**CD630_32690 (Oligopeptidase F), Clostridioides difficile [Q180B4]**

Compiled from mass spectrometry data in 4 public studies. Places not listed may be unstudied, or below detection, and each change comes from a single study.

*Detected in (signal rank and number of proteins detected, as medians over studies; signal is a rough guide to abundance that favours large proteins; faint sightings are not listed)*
cultured cells: #710 of 1600 (3 studies, 470 to 1300)
cultured cells (Clostridioides difficile with Agathobacter rectalis): #1100 of 1700 (1 study)

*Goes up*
spores vs vegetative cells — spores of Clostridioides difficile 630 vs vegetative cells of Clostridioides difficile 630 grown in culture — 7.8-fold (n=3)